Mannose-1-phosphate guanylyltransferase regulatory subunit alpha-A (gmppaa) in Danio rerio

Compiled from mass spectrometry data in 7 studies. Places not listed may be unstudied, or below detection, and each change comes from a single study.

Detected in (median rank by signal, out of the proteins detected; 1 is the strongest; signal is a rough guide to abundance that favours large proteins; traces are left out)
retina  #720 of 1300 (1 study)
embryo  #2100 of 5700 (2 studies, 1700 to 2500)
ventricle  #2700 of 5000 (1 study)
atrium  #2900 of 5300 (1 study)
liver  #3300 of 5200 (1 study)
larval trunk  #3500 of 5700 (1 study)
PAC2 cells  #4100 of 6400 (1 study)

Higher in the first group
day 14 (stationary phase) vs day 8 (exponential phase), in zebrafish PAC2 embryonic cell line cultured cells: 1.5-fold (n=4)